Title: COQ6 – Ubiquinone biosynthesis monooxygenase COQ6, mitochondrial in Oryza sativa [A0A9K3Y843]

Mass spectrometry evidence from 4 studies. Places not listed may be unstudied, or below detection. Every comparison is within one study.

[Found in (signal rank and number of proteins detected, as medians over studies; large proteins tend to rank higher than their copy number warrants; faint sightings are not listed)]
cultured cells — no. 680 of 1900 (1 study)
leaf — no. 2800 of 7500 (3 studies, 1800 to 3500)
seed — no. 3600 of 6000 (1 study)

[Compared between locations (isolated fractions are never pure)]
Oryza sativa | seed vs leaf | 1.6× lower (n=3)